**RHOA – Ras homolog family member A in Oryctolagus cuniculus**

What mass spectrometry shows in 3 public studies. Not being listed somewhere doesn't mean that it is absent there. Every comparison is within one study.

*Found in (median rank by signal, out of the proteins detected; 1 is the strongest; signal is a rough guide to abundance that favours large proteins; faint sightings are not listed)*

• seminal plasma | rank 160 of 460 (1 study)
• heart left ventricle | rank 1300 of 4300 (1 study)

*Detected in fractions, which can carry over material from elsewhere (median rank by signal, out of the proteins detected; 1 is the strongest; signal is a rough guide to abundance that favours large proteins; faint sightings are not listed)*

• brain, extracellular vesicles | rank 440 of 1600 (1 study)